# Rattus norvegicus Spata21 (Spermatogenesis-associated protein 21)

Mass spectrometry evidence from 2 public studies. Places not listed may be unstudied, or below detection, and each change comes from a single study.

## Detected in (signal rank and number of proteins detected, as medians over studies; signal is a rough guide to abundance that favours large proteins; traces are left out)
- spermatids [#2100 of 4200 (1 study)]
- spermatocytes [#2400 of 4300 (1 study)]
- kidney [#2800 of 5100 (1 study)]
- lung [#3300 of 5100 (1 study)]